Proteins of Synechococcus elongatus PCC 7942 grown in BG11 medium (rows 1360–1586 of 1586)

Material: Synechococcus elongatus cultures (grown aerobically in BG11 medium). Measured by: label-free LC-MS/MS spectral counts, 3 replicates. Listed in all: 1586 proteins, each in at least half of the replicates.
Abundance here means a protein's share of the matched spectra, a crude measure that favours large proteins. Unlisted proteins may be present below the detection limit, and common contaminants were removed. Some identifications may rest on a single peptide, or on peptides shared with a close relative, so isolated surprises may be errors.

gene,description,share (ppm)
Synpcc7942_0241,23S rRNA (Uracil-5-)-methyltransferase RumA,87
Synpcc7942_1386,"Cob(I)yrinic acid a,c-diamide adenosyltransferase",87
sepA1,ANL29.5,87
Synpcc7942_1272,Polyketide cyclase,87
Synpcc7942_0560,ATPase,87
Synpcc7942_1556,Uncharacterized protein,87
hflX,GTPase HflX,87
Synpcc7942_2295,Uncharacterized protein,87
Synpcc7942_0484,CAAX prenyl protease 2/Lysostaphin resistance protein A-like domain-containing protein,87
mutS,DNA mismatch repair protein MutS,87
Synpcc7942_1759,CAB/ELIP/HLIP-related protein,87
aroK,Shikimate kinase,87
fni,Isopentenyl-diphosphate delta-isomerase,87
Synpcc7942_0058,"dTDP-4-dehydrorhamnose 3,5-epimerase",87
Synpcc7942_1252,DNA repair protein RAD32-like,87
gap3,Glyceraldehyde-3-phosphate dehydrogenase,87
Synpcc7942_1330,Methyltransferase type 11 domain-containing protein,87
Synpcc7942_1146,BolA-like protein,87
Synpcc7942_1357,Multi-sensor signal transduction histidine kinase,87
Synpcc7942_2096,Diguanylate cyclase with GAF sensor,87
Synpcc7942_1952,Uncharacterized protein,87
sel0019,Esterase,87
Synpcc7942_2176,FAD dependent oxidoreductase domain-containing protein,87
Synpcc7942_0056,Perosamine synthetase,87
Synpcc7942_0229,Uncharacterized protein,87
Synpcc7942_0054,Rhamnosyl O-methyltransferase,87
Synpcc7942_0365,Response regulator receiver domain protein (CheY-like),87
Synpcc7942_1533,Succinate dehydrogenase subunit B,87
Synpcc7942_1546,Putative ribonuclease II,87
Synpcc7942_1561,Uncharacterized protein,87
pacL,Calcium-transporting ATPase,87
Synpcc7942_2165,Uncharacterized protein,87
Synpcc7942_0006,DUF948 domain-containing protein,87
Synpcc7942_1298,Diguanylate cyclase (GGDEF domain),87
Synpcc7942_1780,DNA mismatch repair protein MutL,87
Synpcc7942_0746,Uncharacterized protein,87
Synpcc7942_0941,ATPase,87
Synpcc7942_0351,Putative ABC transport system substrate-binding protein,70
Synpcc7942_0889,Phosphodiester glycosidase domain-containing protein,70
lipA,Lipoyl synthase,70
Synpcc7942_0045,TPR repeat,70
Synpcc7942_2502,Hrp-dependent type III effector protein,70
Synpcc7942_1979,Membrane protein-like,70
Synpcc7942_2017,YggT family protein,70
end3,Endonuclease III,70
Synpcc7942_1603,Beta-lactamase,70
Synpcc7942_1625,Probable glycosyltransferase,70
SED0021,Integral membrane protein-like,70
Synpcc7942_2470,Transporter,70
Synpcc7942_2261,Periplasmic divalent cation tolerance protein,70
petF,Ferredoxin-1,70
murG,UDP-N-acetylglucosamine--N-acetylmuramyl-(pentapeptide) pyrophosphoryl-undecaprenol N-acetylglucosamine transferase,70
Synpcc7942_0571,Sugar (Glycoside-Pentoside-Hexuronide) transporter,70
Synpcc7942_0575,Uncharacterized protein,70
rpmG,Large ribosomal subunit protein bL33,70
Synpcc7942_2273,PD-(D/E)XK endonuclease-like domain-containing protein,70
purK,N5-carboxyaminoimidazole ribonucleotide synthase,70
crtL,Lycopene beta cyclase,70
moaCB,Molybdenum cofactor biosynthesis bifunctional protein,70
Synpcc7942_1711,Uncharacterized protein,70
Synpcc7942_2597,Adenylate cyclase,70
Synpcc7942_0170,Uncharacterized protein,70
sek0044,Segregation and condensation protein B,70
Synpcc7942_1506,Co-chaperone DjlA N-terminal domain-containing protein,70
Synpcc7942_1977,"Proton-translocating NADH-quinone oxidoreductase, chain L",70
Synpcc7942_2517,Uncharacterized protein,70
rnc,Ribonuclease 3,70
Synpcc7942_1070,Oxidoreductase aldo/keto reductase,70
chlD,Magnesium-chelatase subunit ChlD,70
Synpcc7942_2068,Uncharacterized protein,70
Synpcc7942_1529,Polysaccharide pyruvyl transferase domain-containing protein,70
Synpcc7942_1965,Exopolyphosphatase,70
Synpcc7942_2075,UPF0033 domain-containing protein,70
Synpcc7942_2179,DAGKc domain-containing protein,70
Synpcc7942_2287,Glycosyl transferase,70
Synpcc7942_1950,Cytochrome c oxidase subunit Va,70
Synpcc7942_2542,Putative cytochrome C6-2,70
Synpcc7942_1009,"Transcriptional regulator, XRE family",70
Synpcc7942_2611,Sirohydrochlorin cobaltochelatase,70
Synpcc7942_1569,EfeO-type cupredoxin-like domain-containing protein,70
Synpcc7942_1909,Uncharacterized protein,70
Synpcc7942_1169,Oligopeptide-binding protein of oligopeptide ABC transporter,70
mnmE,tRNA modification GTPase MnmE,70
Synpcc7942_0992,Uncharacterized protein,70
tsaD,tRNA N6-adenosine threonylcarbamoyltransferase,70
Synpcc7942_1729,Potassium-transporting ATPase D chain,70
metAA,Homoserine O-acetyltransferase,70
Synpcc7942_0817,"Putative ferric uptake regulator, FUR family",70
Synpcc7942_2270,Glucanase,70
Synpcc7942_0703,"DNA processing protein DprA, putative",70
Synpcc7942_0028,Alpha/beta hydrolase,70
Synpcc7942_1632,Uncharacterized protein,70
Synpcc7942_0648,Serine protease,70
Synpcc7942_0495,Antitoxin Xre/MbcA/ParS-like toxin-binding domain-containing protein,70
Synpcc7942_1459,Gcp-like domain-containing protein,70
Synpcc7942_2032,Multidrug-efflux transporter quinolene resistance protein NorA,70
Synpcc7942_0051,TPR repeat,70
Synpcc7942_0778,Uncharacterized protein,70
coaX,Type III pantothenate kinase,70
cpdA,"3',5'-cyclic adenosine monophosphate phosphodiesterase CpdA",70
rimP,Ribosome maturation factor RimP,70
Synpcc7942_0522,Uncharacterized protein,70
Synpcc7942_0104,Uncharacterized protein,70
Synpcc7942_0502,N-acetyltransferase domain-containing protein,70
Synpcc7942_0167,Uncharacterized protein,70
Synpcc7942_0403,DUF3285 domain-containing protein,70
Synpcc7942_0199,DUF2231 domain-containing protein,70
Synpcc7942_0305,Addiction module component,70
SEA0032,ATPase,70
Synpcc7942_0250,Pentapeptide repeat,70
Synpcc7942_2300,DUF3464 domain-containing protein,70
Synpcc7942_0944,FolC bifunctional protein,70
Synpcc7942_2284,2-hydroxy-6-oxohepta-24-dienoate hydrolase,70
Synpcc7942_1886,Exonuclease RecJ,70
Synpcc7942_1199,Probable tRNA/rRNA methyltransferase,70
sepT1,ANL29,70
Synpcc7942_1557,RNA polymerase sigma factor,70
Synpcc7942_1803,"Putative ferric uptake regulator, FUR family",70
Synpcc7942_0463,Protein tyrosine phosphatase,70
Synpcc7942_1306,DUF3172 domain-containing protein,70
Synpcc7942_0716,Tyr recombinase domain-containing protein,70
Q8KUV6,Response regulator,70
Synpcc7942_1753,N-acetyltransferase domain-containing protein,70
txlA,Thiol:disulfide interchange protein TxlA,70
Synpcc7942_0013,Uncharacterized protein,70
Synpcc7942_0269,AB hydrolase-1 domain-containing protein,70
Synpcc7942_0613,"Phosphohistidine phosphatase, SixA",70
Synpcc7942_1071,BFN domain-containing protein,52
Synpcc7942_2338,TonB C-terminal domain-containing protein,52
Synpcc7942_0714,Cell wall hydrolase/autolysin,52
cysT,Sulfate transport system permease protein CysT,52
prmC,Release factor glutamine methyltransferase,52
Synpcc7942_1654,Uncharacterized protein,52
pdxA,4-hydroxythreonine-4-phosphate dehydrogenase,52
menD,2-succinyl-5-enolpyruvyl-6-hydroxy-3-cyclohexene-1-carboxylate synthase,52
Synpcc7942_1854,Precorrin-3 methyltransferase,52
Synpcc7942_2376,Uncharacterized protein,52
Synpcc7942_0701,Thioesterase domain-containing protein,52
Synpcc7942_0280,CinA-like protein,52
Synpcc7942_1337,Integrins alpha chain,52
Synpcc7942_0219,Uncharacterized protein,52
sek0043,ATPase,52
Synpcc7942_0129,Putative pre-16S rRNA nuclease,52
Synpcc7942_0252,CP12 domain-containing protein,52
Synpcc7942_0060,Uncharacterized protein,52
Synpcc7942_0055,N-acetyltransferase domain-containing protein,52
Synpcc7942_0049,Pilin polypeptide PilA-like,52
Synpcc7942_0016,DUF304 domain-containing protein,52
SEE0017,Uncharacterized protein SEE0017,52
Synpcc7942_2061,PipX,52
rubR,Rubredoxin,52
SEN0031,Uncharacterized protein SEN0031,52
Synpcc7942_1731,Phosphoribosyltransferase domain-containing protein,52
Synpcc7942_0338,Ferredoxin (2Fe-2S),52
Synpcc7942_0263,Diadenylate cyclase,52
Synpcc7942_2359,Na+/H+ antiporter,52
Synpcc7942_0905,Secreted protein,52
Synpcc7942_0909,HesB/YadR/YfhF,52
Synpcc7942_2479,Pilin-like protein,52
Synpcc7942_2442,Phosphate transport system permease protein 2,52
Synpcc7942_1079,ATP-dependent DNA helicase RecG,52
Synpcc7942_1234,Isoprenylcysteine carboxyl methyltransferase,52
Synpcc7942_1270,High light inducible protein,52
Synpcc7942_1288,DUF4240 domain-containing protein,52
Synpcc7942_2363,Uncharacterized protein,52
Synpcc7942_1304,Uncharacterized protein,52
ndhE,NAD(P)H-quinone oxidoreductase subunit 4L,52
Synpcc7942_1365,UPF0056 inner membrane protein,52
Synpcc7942_1442,VOC domain-containing protein,52
Synpcc7942_B2660,Uncharacterized protein,52
Synpcc7942_1498,Uncharacterized protein,52
Synpcc7942_1502,Slr0613 protein,52
Synpcc7942_2288,Phosphatase kdsC,52
Synpcc7942_1504,DUF2252 domain-containing protein,52
Synpcc7942_2181,Zinc metalloprotease,52
Synpcc7942_1998,GAF,52
Synpcc7942_1553,Phosphoesterase PHP-like,52
Synpcc7942_1893,ATPase,52
Synpcc7942_1600,"5',5'''-P-1,P-4-tetraphosphate phosphorylase II-like",52
Synpcc7942_1874,Putative tRNA (cytidine(34)-2'-O)-methyltransferase,52
Synpcc7942_1839,Lipase,52
Synpcc7942_1663,Uncharacterized protein,52
Synpcc7942_2520,Lysine decarboxylase,52
Synpcc7942_2364,DUF1802 family protein,52
ORF310,ORF310 protein,52
aat,Leucyl/phenylalanyl-tRNA--protein transferase,52
Synpcc7942_0319,Hemolysin A,52
Synpcc7942_1693,Response regulator receiver domain protein (CheY-like),52
Synpcc7942_0339,DUF3326 domain-containing protein,52
Synpcc7942_0342,Uncharacterized protein,52
Synpcc7942_0352,Methionine sulfoxide reductase B,52
Synpcc7942_0363,DUF7734 domain-containing protein,52
Synpcc7942_0440,N-acetylglucosamine-6-phosphate deacetylase,52
glnA,Glutamine synthetase,52
Synpcc7942_0822,Permease protein of oligopeptide ABC,52
Synpcc7942_0514,Organic solvent tolerance-like N-terminal domain-containing protein,52
Synpcc7942_0515,DUF309 domain-containing protein,52
Synpcc7942_0577,Ssl1498 family light-harvesting-like protein,52
Synpcc7942_0592,6-phosphofructokinase,52
Synpcc7942_0465,DUF4079 domain-containing protein,52
Synpcc7942_0643,HMA domain-containing protein,52
Synpcc7942_0658,DUF2839 domain-containing protein,52
Synpcc7942_0667,Uncharacterized protein,52
Synpcc7942_0675,Cofactor assembly of complex C subunit B,52
Synpcc7942_0802,Allophycocyanin alpha chain-like,52
Synpcc7942_0820,Lipoprotein,52
cysE,Serine acetyltransferase,52
ybeY,Endoribonuclease YbeY,52
Synpcc7942_1647,Serine aminopeptidase S33 domain-containing protein,52
nirB,NirB protein,52
Synpcc7942_0087,Peptidase M50 domain-containing protein,52
Synpcc7942_0707,Arginine decarboxylase,52
Synpcc7942_1045,Amidase enhancer-like,52
Synpcc7942_1129,Uncharacterized protein,52
Synpcc7942_1153,G domain-containing protein,52
Synpcc7942_1378,Lipid-A-disaccharide synthase,52
Synpcc7942_2027,Probable glycosly transferase,52
Synpcc7942_2149,Transport permease protein,52
Synpcc7942_2416,"Two component transcriptional regulator, winged helix family",52
Synpcc7942_2608,DUF4148 domain-containing protein,52
SEA0046,"Prolyl 4-hydroxylase, alpha subunit",52
Synpcc7942_1358,SWIM-type domain-containing protein,52
Synpcc7942_0140,Uncharacterized protein,52
mutM,Formamidopyrimidine-DNA glycosylase,52
Synpcc7942_1258,SnoaL-like domain-containing protein,52
smpB,SsrA-binding protein,52
Synpcc7942_0086,Glycogen operon protein GlgX homolog,52